Elovl7 (Very long chain fatty acid elongase 7), Rattus norvegicus

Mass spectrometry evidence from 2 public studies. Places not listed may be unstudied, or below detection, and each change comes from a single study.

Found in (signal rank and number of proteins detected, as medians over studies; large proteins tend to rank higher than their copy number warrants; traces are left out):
glomerulus; #3500 of 6200 (1 study)
kidney tubules; #3700 of 5900 (1 study)
INS-1E cells; #6100 of 10000 (1 study)

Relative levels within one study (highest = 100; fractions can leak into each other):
fractions of INS-1E cells: membranes 100, whole 31, nucleus 14

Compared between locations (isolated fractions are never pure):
membrane fraction vs total lysate, in Rattus norvegicus INS-1E cells: 2.3-fold higher (n=3)